# Oryctolagus cuniculus PPA1 inorganic diphosphatase

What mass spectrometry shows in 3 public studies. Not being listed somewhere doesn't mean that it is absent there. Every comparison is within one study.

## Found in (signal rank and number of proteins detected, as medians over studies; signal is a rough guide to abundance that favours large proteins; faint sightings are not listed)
heart left ventricle [rank 860 of 4300 (1 study)]

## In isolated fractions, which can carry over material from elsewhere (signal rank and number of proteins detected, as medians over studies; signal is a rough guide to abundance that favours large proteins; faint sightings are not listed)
brain, extracellular vesicles [rank 460 of 1600 (1 study)]

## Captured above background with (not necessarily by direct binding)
Atp5 presequence-DHFR pull-down vs DHFR alone, in anti-DHFR immunoprecipitates from rabbit reticulocyte lysate containing in vitro synthesized DHFR: quantified only in Atp5-DHFR (n=3)
Oxa1 presequence-DHFR pull-down vs DHFR alone, in anti-DHFR immunoprecipitates from rabbit reticulocyte lysate containing in vitro synthesized DHFR: quantified only in Oxa1-DHFR (n=3)